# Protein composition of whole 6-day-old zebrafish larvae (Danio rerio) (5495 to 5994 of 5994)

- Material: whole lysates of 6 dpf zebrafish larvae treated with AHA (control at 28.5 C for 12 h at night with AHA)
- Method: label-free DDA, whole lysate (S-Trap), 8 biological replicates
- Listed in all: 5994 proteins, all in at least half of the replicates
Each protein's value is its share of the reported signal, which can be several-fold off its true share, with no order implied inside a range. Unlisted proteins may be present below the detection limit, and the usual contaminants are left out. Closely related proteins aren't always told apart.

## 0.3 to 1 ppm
gene	protein name
A0A0G2L8J7	Gamma-aminobutyric acid type A receptor beta2 subunit
aak1a	AP2-associated kinase 1a
abca1	ATP-binding cassette, sub-family A (ABC1), member 1A
abcb11a	ATP-binding cassette, sub-family B (MDR/TAP), member 11a
abcb5	ATP-binding cassette, sub-family B (MDR/TAP), member 5
abcc12	ATP-binding cassette, sub-family C (CFTR/MRP), member 12
abhd14a	Protein ABHD14A
abhd4	Abhydrolase domain-containing 4, N-acyl phospholipase B
acacb	Acetyl-CoA carboxylase
acot9.1	Acyl-CoA thioesterase 9, tandem duplicate 1
acsf3	Uncharacterized protein
acvr2aa	Serine/threonine-protein kinase receptor
adam23a	ADAM metallopeptidase domain 23a
add3b	Adducin 3 (gamma) b
adhfe1	Alcohol dehydrogenase iron-containing protein 1
aes	Amino-terminal enhancer of split
allc	Allantoicase
als2b	Alsin Rho guanine nucleotide exchange factor ALS2 b
anf	Natriuretic peptide A
ap1s1	AP complex subunit sigma
apaf-1	Apoptotic protease-activating factor 1
apold1b	Si:cabz01007802.1
ARAF	A-Raf proto-oncogene, serine/threonine kinase
arhgap18	Rho GTPase-activating protein 18
arhgap44b	Rho GTPase-activating protein 44
arhgef11	Rho guanine nucleotide exchange factor (GEF) 11
arid1aa	AT-rich interactive domain 1Aa (SWI-like)
arid4a	AT-rich interactive domain 4A (RBP1-like)
aspnl	Asporin
atg101	Autophagy-related protein 101
atpaf1	ATP synthase mitochondrial F1 complex assembly factor 1
babam1	BRISC and BRCA1-A complex member 1
bbs5	BBSome complex member BBS5
brpf1	Bromodomain and PHD finger-containing, 1
brpf3a	Bromodomain and PHD finger-containing, 3a
cacna1sa	Voltage-dependent L-type calcium channel subunit alpha
cacna2d2b	Calcium channel, voltage-dependent, alpha 2/delta subunit 2b
camkva	CaM kinase-like vesicle-associated a
capn5b	Calpain catalytic domain-containing protein
casp8	Caspase 8, apoptosis-related cysteine peptidase
cb333	Neogenin 1a
cb354	Protein transport protein Sec31A
cb91	DNA (cytosine-5-)-methyltransferase
cbfa2t2	CBFA2/RUNX1 partner transcriptional co-repressor 2
ccdc12	Coiled-coil domain-containing 12
ccdc50a	Coiled-coil domain-containing 50
cdc42bpaa	Non-specific serine/threonine protein kinase
cdk16	Cyclin-dependent kinase 16
chmp6	Charged multivesicular body protein 6
chuk	Inhibitor of nuclear factor kappa-B kinase subunit alpha
chunp6906	Tetratricopeptide repeat protein 27
churc1	Protein Churchill
cldn3c	Claudin
clic3	Chloride intracellular channel 3
clptm1l	Lipid scramblase CLPTM1L
cmah	Cytidine monophosphate-N-acetylneuraminic acid hydroxylase
cnnm3	Uncharacterized protein
cntn1b	Contactin 1b
col15a1b	Collagen, type XV, alpha 1b
col18a1b	Collagen type XVIII alpha 1 chain b
commd8	COMM domain-containing 8
COUP(II)	Nuclear receptor subfamily 2, group F, member 6a
cox20	Cytochrome c oxidase assembly protein COX20, mitochondrial
crad	Capping protein inhibiting regulator of actin dynamics
cux1a	Homeobox protein cut-like
cyb5r2	NADH-cytochrome b5 reductase
cyp2aa7	Cytochrome P450, family 2, subfamily AA, polypeptide 7
cyp46a1.3	Cytochrome P450, family 46, subfamily A, polypeptide 1, tandem duplicate 3
dab1	DAB adaptor protein 1a
dab2ipa	DAB2-interacting protein a
dct	Dopachrome tautomerase
ddx31	RNA helicase
ddx51	ATP-dependent RNA helicase DDX51
dennd10	DENN domain-containing protein 10
dennd4c	DENN/MADD domain-containing 4C
dlg5	Discs, large homolog 5a (Drosophila)
edc3	Enhancer of mRNA-decapping protein 3
efr3ba	EFR3 homolog Ba (S. cerevisiae)
eftud1	Elongation factor-like GTPase 1
eif3eb	Eukaryotic translation initiation factor 3 subunit E-B
elmsan1b	ELM2 and Myb/SANT-like domain containing 1b
ephb2a	Receptor protein-tyrosine kinase
eps8l1a	Eps8-like 1a
ergic2	Endoplasmic reticulum-Golgi intermediate compartment protein 2
esyt1a	Extended synaptotagmin-like protein 1a
exoc3l2b	Exocyst complex component 3-like 2b
f8a	Uncharacterized protein isoform X1
fa05b10	TAF6-like RNA polymerase II, p300/CBP-associated factor (PCAF)-associated factor
fa12g02	Activating transcription factor 7-interacting protein 1
fam234a	Family with sequence similarity 234 member A
farp2	FERM, RhoGEF and pleckstrin domain protein 2
fars2	Phenylalanyl-tRNA synthetase
fb81e09	DNA-directed RNA polymerase subunit
fc07e03	AP-1 complex subunit gamma
fc21g05	Choline kinase beta
fc22c09	Mediator of RNA polymerase II transcription subunit 16
fc39a01	Stromal antigen 2a
fc65h12	Solute carrier family 3 member 2a
fcho2	F-BAR domain only protein 2
fgd4a	FYVE, RhoGEF and PH domain-containing 4a
fi15e02	GA-binding protein transcription factor subunit beta 2a
fi29b07	FinTRIM family, member 86
fi76b06	TAF3 RNA polymerase II, TATA box-binding protein (TBP)-associated facto
fibpa	Fibroblast growth factor (acidic) intracellular-binding protein a
fj33c07	Inhibitor of nuclear factor kappa B kinase regulatory subunit gamma
fj86f05	Rho GTPase-activating protein 10
fj99g05	STE20-related adaptor alpha
fkbp7	Peptidylprolyl isomerase
fndc3a	Fibronectin type III domain-containing 3A
focad	Focadhesin
frk	Tyrosine-protein kinase
g6pca.2	Glucose-6-phosphatase
gabrb4	Gamma-aminobutyric acid type A receptor subunit beta4
gak	Cyclin G-associated kinase
gatad2a	GATA zinc finger domain-containing 2Ab
gats	Cytosolic arginine sensor for mTORC1 subunit 2
gba1	Glucosylceramidase
gbp2	Guanylate-binding protein 2
gchfr	GTP cyclohydrolase 1 feedback regulatory protein
gfm2	Ribosome-releasing factor 2, mitochondrial
gga3a	Golgi-associated, gamma adaptin ear-containing, ARF-binding protein 3a
ggt1b	Gamma-glutamyltransferase 1b
ggt5b	Glutathione hydrolase
ggt7	Uncharacterized protein
git2b	G protein-coupled receptor kinase-interacting ArfGAP 2b
gle1l	GLE1-like protein
glra3	Glycine receptor, alpha 3
gluld1	Lengsin, lens protein with glutamine synthetase domain
gnl3l	Guanine nucleotide-binding protein-like 3
gpat3	Glycerol-3-phosphate acyltransferase 3
grid2	Glutamate receptor
grin2ab	Glutamate receptor
grm4	Glutamate receptor, metabotropic 4
grm7	Glutamate receptor, metabotropic 2b
hbp1	HMG box transcription factor 1
herc4	HECT and RLD domain-containing E3 ubiquitin protein ligase 4
hgsnat	Heparan-alpha-glucosaminide N-acetyltransferase
hk2	Hexokinase
HRMT1L3	Protein arginine N-methyltransferase 8-B
hspa12b	HSPA12B
hspbp1	HSPA (heat shock 70kDa)-binding protein, cytoplasmic cochaperone 1
ift122	Intraflagellar transport protein 122 homolog
ift140	Intraflagellar transport 140 homolog (Chlamydomonas)
im:6907446	Ashwin
im:7160392	Uncharacterized protein LOC553299
im:7166005	VPS8 subunit of CORVET complex
impdh1a	Inosine-5'-monophosphate dehydrogenase 1a
iqsec3a	IQ motif and Sec7 domain ArfGEF 3a
iqsec3b	IQ motif and Sec7 domain ArfGEF 3b
itsn2b	Intersectin 2b
kank3	KN motif and ankyrin repeat domains 3
kank4	KN motif and ankyrin repeat domains 4
kat8	Histone acetyltransferase
kcnma1a	Calcium-activated potassium channel subunit alpha-1a
klhl41a	Kelch-like protein 41a
kti12	Protein KTI12 homolog
leng4	Lysophospholipid acyltransferase 7
LOC100334297	Hyperpolarization-activated cyclic nucleotide-gated potassium channel 1
LOC109056467	Cyclin-dependent kinase 2-associated protein
LOC563292	Uncharacterized protein
LOC797620	Ig-like domain-containing protein
lonp2	Lon protease homolog 2, peroxisomal
lrrc7	Leucine-rich repeat-containing 7
lsp1a	Lymphocyte-specific protein 1 a
magi3b	Membrane-associated guanylate kinase, WW and PDZ domain-containing 3b
map1b	Microtubule-associated protein 1B
map3k4	Mitogen-activated protein kinase kinase kinase 4
mapre1	Microtubule-associated protein RP/EB family member 1
mcmbp	Mini-chromosome maintenance complex-binding protein
med15	Mediator of RNA polymerase II transcription subunit 15
mfsd1l	
mios	GATOR2 complex protein MIOS
mrps18c	Mitochondrial ribosomal protein S18C
mrps28	Mitochondrial ribosomal protein S28
msh6	DNA mismatch repair protein
mthfd1a	C-1-tetrahydrofolate synthase, cytoplasmic
mtr	Methionine synthase
mtss1lb	MTSS I-BAR domain-containing 2b
myst2	Histone acetyltransferase
naglu	N-acetylglucosaminidase, alpha
ncanb	Neurocan b
nde1	NudE neurodevelopment protein 1
ndufaf4	NADH dehydrogenase [ubiquinone] 1 alpha subcomplex assembly factor 4
ndufaf6	NADH:ubiquinone oxidoreductase complex assembly factor 6
nf1a	Neurofibromin 1a
nr2f2	Nr2f2 protein
nsmaf	Neutral sphingomyelinase (N-SMase) activation-associated factor
nt5e	Ecto-5'-nucleotidase
ntng1a	Netrin g1a
P0C8Y2	UPF0729 protein C18orf32 homolog
p3h1	Procollagen-proline 3-dioxygenase
pald1a	Phosphatase domain-containing paladin 1a
parp4	
paxbp1	PAX3 and PAX7-binding protein 1
pcdh7b	Protocadherin 7b
pcdha3	Protocadherin 1 alpha 3
pcf11	PCF11 cleavage and polyadenylation factor subunit
pdlim4	PDZ and LIM domain 4
pgghg	Protein-glucosylgalactosylhydroxylysine glucosidase
phip	Pleckstrin homology domain-interacting protein
pick1	PRKCA-binding protein
pigt	Phosphatidylinositol glycan anchor biosynthesis, class T
pik3r4	Non-specific serine/threonine protein kinase
pip5k1ab	Phosphatidylinositol-4-phosphate 5-kinase, type I, alpha, b
pitpnc1a	Uncharacterized protein
piwil1	Piwi-like protein 1
pknox1.2	Pbx/knotted 1 homeobox 1.2
plb1	Lysophospholipase
plbd2	Phospholipase B-like
plcl2	Phosphoinositide phospholipase C
plekha8	Pleckstrin homology domain-containing family A member 8
plpp1a	Lipid phosphate phosphohydrolase 1
pnpla6	Patatin-like phospholipase domain-containing 6
pold2	DNA polymerase delta subunit 2
pomk	Protein O-mannose kinase
ppan	Peter pan homolog
ppat	Amidophosphoribosyltransferase
ppm1h	Protein phosphatase 1H
ppp1r3f	Si:ch211-167b20.8
ppp1r9ba	PDZ domain-containing protein
ppp2r5ca	Serine/threonine protein phosphatase 2A regulatory subunit
prg4	Proteoglycan 4b
psph	O-phosphoserine phosphohydrolase
ptgis	Prostacyclin synthase
ptpn5	Protein-tyrosine-phosphatase
qrsl1	Glutamyl-tRNA(Gln) amidotransferase subunit A, mitochondrial
R-PTP-gamma	Protein-tyrosine-phosphatase
rab11fip2	RAB11 family-interacting protein 2 (class I)
rabgap1l	RAB GTPase-activating protein 1-like
ralgapa1	Ral GTPase-activating protein catalytic subunit alpha 1
ralgapb	Ral GTPase-activating protein non-catalytic subunit beta
ranbp9	Ran-binding protein 9
rap1gap	RAP1 GTPase-activating protein
rapgef2	Cyclic nucleotide ras GEF
rapgefl1	Rap guanine nucleotide exchange factor (GEF)-like 1
raph1a	
rbj	DnaJ homolog subfamily C member 27
rbsn	Rabenosyn, RAB effector
rdh12l	Retinol dehydrogenase 12,-like
reck	Reversion-inducing cysteine-rich protein with Kazal motifs
REM2	Small monomeric GTPase
rfx5	Regulatory factor X, 5
rgs7	Regulator of G protein-signaling 7a
riok3	Serine/threonine-protein kinase RIO3
rmdn3	Family with sequence similarity 82, member A2
rnaseh2a	Ribonuclease
rpz6	Rapunzel 6
rufy1	RUN and FYVE domain-containing 1
rxrga	Retinoic acid receptor RXR-gamma-A
s100z	Protein S100-Z
sb:cb665	Integrin alpha5
sbno1	Strawberry notch homolog 1 (Drosophila)
sdk2b	Sidekick cell adhesion molecule 2b
sec22bb	Vesicle-trafficking protein SEC22b-B
senp1	ULP_PROTEASE domain-containing protein
sepsecs	O-phosphoseryl-tRNA(Sec) selenium transferase
setdb1a	Histone-lysine N-methyltransferase SETDB1-A
sgsm1b	Small G protein-signaling modulator 1b
SH3GL3	SH3-domain GRB2-like 3
si:bz30i22.3	Solute carrier family 35 member 2
si:cabz01090193.1	Si:cabz01090193.1
si:cabz01113374.3	Si:cabz01113374.3
si:ch1073-111c8.3	
si:ch211-103f16.2	Nucleolar protein 8
si:ch211-117n7.6	
si:ch211-126j24.1	Si:ch211-126j24.1
si:ch211-137i24.5	Phospholipid scramblase
si:ch211-150e22.5	RNA-binding motif protein 33a
si:ch211-153b23.3	
si:ch211-160d20.3	Si:ch211-160d20.3
si:ch211-180j19.1	Copine Va
si:ch211-183d21.1	Si:ch211-183d21.1
si:ch211-194p6.12	
si:ch211-201o1.1	
si:ch211-210h11.8	Proline-rich mitotic checkpoint control factor
si:ch211-214g8.2	Cation-independent mannose 6-phosphate receptor
si:ch211-245h7.5	Glucocorticoid modulatory element-binding protein 1
si:ch211-251f6.6	Fish-egg lectin-like isoform X1
si:ch211-271e10.5	Acyltransferase
si:ch211-278n20.6	UDP-glucuronosyltransferase
si:ch211-285j22.3	
si:ch211-287b5.1	VPS50 EARP/GARPII complex subunit
si:ch73-170l17.1	Nicotinamide-nucleotide adenylyltransferase
si:ch73-173h19.3	Si:ch73-173h19.3
si:ch73-390b10.2	Golgi pH regulator
si:dkey-105h12.4	Glucuronokinase with putative uridyl pyrophosphorylase
si:dkey-148b12.1	SWI/SNF-related, matrix-associated, actin-dependent regulator of chromatin, subfamily a, member 1
si:dkey-15f17.8	Si:dkey-15f17.8
si:dkey-163f12.8	Inositol 1,4,5-trisphosphate receptor, type 3
si:dkey-166d12.2	Si:dkey-166d12.2
si:dkey-178e17.1	Si:dkey-178e17.1
si:dkey-192m14.2	Zinc finger and BTB domain-containing 37
si:dkey-1j5.4	Si:dkey-1j5.4
si:dkey-204e18.4	UDP-glucuronosyltransferase
si:dkey-217k21.3	Conserved oligomeric Golgi complex subunit 5
si:dkey-219c3.2	Si:dkey-219c3.2
si:dkey-238o13.4	Si:dkey-238o13.4
si:dkey-24j9.3	Potassium voltage-gated channel subfamily D member 2
si:dkey-29f10.1	Protein C10
si:dkey-31n13.4	Si:dkey-31n13.4
si:dkey-4p15.3	Heat shock protein family A (Hsp70) member 8b
si:dkey-72l14.8	Transcription initiation factor TFIID subunit 10
si:dkey-81e3.1	Uncharacterized protein
si:dkeyp-100a1.3	Rho guanine nucleotide exchange factor (GEF) 16
si:dkeyp-44b8.8	Deoxynucleoside triphosphate triphosphohydrolase SAMHD1
si:dkeyp-57f11.2	Supervillin c
si:dkeyp-82a1.6	Si:dkeyp-82a1.6
si:dkeyp-9d4.3	Si:dkeyp-9d4.3
slc25a32b	Solute carrier family 25 member 32b
slc30a1	Solute carrier family 30 (Zinc transporter), member 1
slc30a9	Proton-coupled zinc antiporter SLC30A9, mitochondrial
slc37a4	Solute carrier family 37 member 4a
slc4a4b	Anion exchange protein
slc4a7	Anion exchange protein
slc7a14a	Probable cationic amino acid transporter
slc7a2	Cationic amino acid transporter 2
smarcd3a	SWI/SNF-related, matrix-associated, actin-dependent regulator of chromatin, subfamily d, member 3a
smarcd3b	SWI/SNF-related, matrix-associated, actin-dependent regulator of chromatin, subfamily d, member 3b
snap47	Synaptosomal-associated protein 47
sox5	SRY-box containing gene 5
spata18	Mitochondria-eating protein
sptbn4a	Spectrin, beta, non-erythrocytic 4a
stk10	Serine/threonine-protein kinase 10
susd5	Sushi domain-containing 5
tasorb	DUF3715 domain-containing protein
tdg	Tdg protein
tdrd3	Tudor domain-containing protein 3
tenm1	Teneurin transmembrane protein 1
tfr1a	Transferrin receptor protein 1
thada	THADA armadillo repeat-containing
thap4	Peroxynitrite isomerase THAP4 isoform X1
thumpd3	THUMP domain-containing 3
tln2a	Talin 2a
tmod1	Tropomodulin 1
tmx2a	Thioredoxin-related transmembrane protein 2-A
tns2a	Tensin 2a
trappc14	Trafficking protein particle complex subunit 14
trmt61a	tRNA (adenine(58)-N(1))-methyltransferase catalytic subunit TRMT61A
ttc38	Tetratricopeptide repeat protein 38
tut7	PAP-associated domain-containing protein
uacab	Uveal autoantigen with coiled-coil domains and ankyrin repeats b
ube4a	Ubiquitination factor E4A (UFD2 homolog, yeast)
ugl	Malate synthase
usp8	Ubiquitin-specific peptidase 8
vipas39	Spermatogenesis-defective protein 39 homolog
vps18	Vacuolar protein sorting-associated protein 18 homolog
wdfy3	WD repeat and FYVE domain-containing 3
wu:fb24e01	Proline dehydrogenase
wu:fb72a11	Arachidonate 12-lipoxygenase
wu:fc07g04	Peptide-methionine (R)-S-oxide reductase
wu:fc94e11	Pre-mRNA-splicing factor SLU7
wu:fi23g11	Phosphate transporter
wu:fi26d06	CCAAT enhancer-binding protein zeta
wu:fi33c05	Ubiquitin-specific peptidase 25
wu:fj48d05	Transport and golgi organization 2 homolog (Drosophila)
wu:fj68h03	Ketohexokinase
yif1b	Protein YIF1B
zer1	Zyg-11-related, cell cycle regulator
zfhx3	Zinc finger homeobox 3
zftraf1	Zinc finger TRAF-type-containing protein 1
zfyve1	Zinc finger, FYVE domain-containing 1
zgc:101601	Bromodomain adjacent to zinc finger domain, 2A
zgc:101823	Diphthine methyl ester synthase
zgc:103559	Allantoinase
zgc:112300	Calcium-binding protein 2a
zgc:112518	Dehydrogenase/reductase SDR family member 7B
zgc:112532	Heat shock protein, alpha-crystallin-related, b2
zgc:113118	ADP-ribosylation factor-related protein 1
zgc:123318	Protein O-glucosyltransferase 1
zgc:136493	Glyoxylate reductase/hydroxypyruvate reductase
zgc:153150	Dephospho-CoA kinase domain-containing protein
zgc:153556	COMM domain-containing 4
zgc:154012	Integrator complex subunit 9
zgc:154091	Protein phosphatase, Mg2+/Mn2+-dependent, 1La
zgc:158680	Transmembrane p24-trafficking protein 1b
zgc:162966	Membrane-associated ring finger (C3HC4) 5
zgc:163098	
zgc:172040	Acyl-CoA synthetase medium chain family member 3
zgc:172137	Mitogen-activated protein kinase kinase 5
zgc:173729	
zgc:174895	adenine phosphoribosyltransferase
zgc:56013	Cdc23 (Cell division cycle 23, yeast, homolog)
zgc:56454	Sialic acid acetylesterase
zgc:56556	
zgc:63649	HECT-type E3 ubiquitin transferase
zgc:73176	Bis(5'-adenosyl)-triphosphatase
zgc:77784	
zgc:85821	Cell division protein kinase 7
zgc:91887	Paraoxonase
zgc:92083	Acyl-CoA synthetase long chain family member 5
zgc:92126	General transcription factor IIH, polypeptide 1
zgc:92802	Regulator of G protein-signaling 17
zmp:0000000624	Uncharacterized protein C7orf50 homolog
znf830	Zinc finger protein 830

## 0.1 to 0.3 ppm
gene	protein name
adprs	ADP-ribosylhydrolase ARH3
ahr2	Aryl hydrocarbon receptor 2
brpl	Fetal brain protein 239
cacna2d3a	VWFA domain-containing protein
cb965	APC regulator of WNT-signaling pathway
chd7	DNA helicase
chmp7	Charged multivesicular body protein 7
CHUNP6903	Telomeric repeat-binding factor a
cog3	Component of oligomeric Golgi complex 3
cog7	Component of oligomeric Golgi complex 7
colgalt1	Collagen beta(1-O)galactosyltransferase 1
crebbpb	Histone acetyltransferase
dars2	Aspartyl-tRNA synthetase 2, mitochondrial
ddef2a	ArfGAP with SH3 domain, ankyrin repeat and PH domain 2a
DKEY-150D12.4	Macrophage-expressed gene 1 protein
dtnbb	Dystrobrevin
edrf1	Erythroid differentiation regulatory factor 1
Eip75B	Nuclear receptor subfamily 1, group d, member 1
esco1	Establishment of sister chromatid cohesion N-acetyltransferase 1
Etr-3	CUGBP Elav-like family member 2
fc72d04	Nuclear receptor subfamily 2, group F, member 6b
frmd4a	FERM domain-containing protein 4A
Hcph	Tyrosine-protein phosphatase non-receptor type
heatr6	HEAT repeat-containing protein 6
igf1ra	Tyrosine-protein kinase receptor
igsf21a	Immunoglobin superfamily, member 21a
im:7148357	Histone-lysine N-methyltransferase
ints6l	Integrator complex subunit 6-like
kif13bb	Kinesin family member 13Bb
leng8	Leukocyte receptor cluster member 8 homolog
LOC571912	TatD DNase domain containing 3-like
lrrc8db	Leucine-rich repeat-containing 8 VRAC subunit Db
mss51	MSS51 mitochondrial translational activator
myo10l1	Myosin X,-like 1
myo7bb	Myosin VIIBb
nlgn1	Neuroligin 1
poglut2	Protein O-glucosyltransferase 2
prpf4ba	PRP4 pre-mRNA-processing factor 4 homolog
ptprd	Protein-tyrosine-phosphatase
rasef	Ras and EF-hand domain-containing protein
samd8	
sec22ba	Vesicle-trafficking protein SEC22b-A
serpinf2a	Serpin peptidase inhibitor, clade F (alpha-2 antiplasmin, pigment epithelium-derived factor), member 2a
si:ch211-138a11.5	N-acetyltransferase 16,-like
si:ch211-203f4.1	Conserved oligomeric Golgi complex subunit 6
si:ch211-239d6.1	Regulating synaptic membrane exocytosis 3
si:ch211-250g4.1	Discs, large (Drosophila) homolog-associated protein 3
si:ch211-269i23.2	Protein phosphatase 1 regulatory subunit 9A-like B
si:ch73-49o8.1	GPI ethanolamine phosphate transferase 2
si:ch73-62l21.1	
si:dkey-17e16.8	NLR family, CARD domain-containing 3-like 1
si:dkey-23k10.5	Si:dkey-23k10.5
si:dkey-246g23.2	Si:dkey-246g23.2
si:dkey-5i3.5	Si:dkey-5i3.5
si:dkeyp-110e4.6	Phospholipase D family, member 7
si:dkeyp-113d7.10	Si:dkeyp-113d7.10
skic3	Tetratricopeptide repeat domain 37
slc18a2	Solute carrier family 18 member 2
slit2	Slit homolog 2 (Drosophila)
sobpa	Sine oculis-binding protein homolog A
sphkap	A-kinase anchor protein SPHKAP
suox	Sulfite oxidase
tasora	Transcription activation suppressor a
ugt2a4	UDP glucuronosyltransferase 2 family, polypeptide A4
upf3a	Regulator of nonsense transcripts 3A
usp34	Ubiquitinyl hydrolase 1
vill	Villin-like
vps41	Vacuolar protein sorting-associated protein 41 homolog
wdr26a	WD repeat domain 26a
wrn	DNA helicase
wu:fe48f07	Non-specific serine/threonine protein kinase
zc3h5	Unk zinc finger
zgc:110020	Endonuclease
zgc:158385	Chondroitinsulfatase
zgc:162297	
zgc:162590	Ribosome-binding factor A
zgc:63624	TBC1 domain family, member 5
zgc:63820	Mannosyltransferase
zgc:77424	Calcium signal-modulating cyclophilin ligand
zgc:92246	SPT3 homolog, SAGA and STAGA complex component

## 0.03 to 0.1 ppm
symbol	protein
aox6	Aldehyde oxidase 6
arhgap27	Rho GTPase-activating protein 27
baz2ba	Bromodomain adjacent to zinc finger domain, 2Ba
bsdc1	BSD domain-containing protein 1
epn3b	Epsin 3b
eya3	Eyes absent homolog
fi41d10	Tyrosine--tRNA ligase
fut8a	Alpha-(1,6)-fucosyltransferase
grik3	Glutamate receptor
heatr5a	HEAT repeat-containing protein 5A
igf1rb	Tyrosine-protein kinase receptor
lmtk3	Si:dkey-40m6.8
LOC100332770	Uncharacterized protein
mapkap1	Mitogen-activated protein kinase 2-associated protein 1
ncoa3	Nuclear receptor coactivator 3
osbpl1a	Oxysterol-binding protein
pde8b	Phosphodiesterase
pogzb	Pogo transposable element-derived with ZNF domain b
senp3b	SUMO-specific peptidase 3b
si:dkey-222b8.1	Mothers against decapentaplegic homolog
si:dkey-238k10.3	Si:dkey-238k10.3
taok2a	TAO kinase 2a
wu:fa14e01	Zinc finger protein 395a

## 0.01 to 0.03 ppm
symbol	protein
clec16a	C-type lectin domain-containing 16A
si:dkey-236e20.3	Sulfotransferase
zgc:111911	Slit homolog 3 (Drosophila)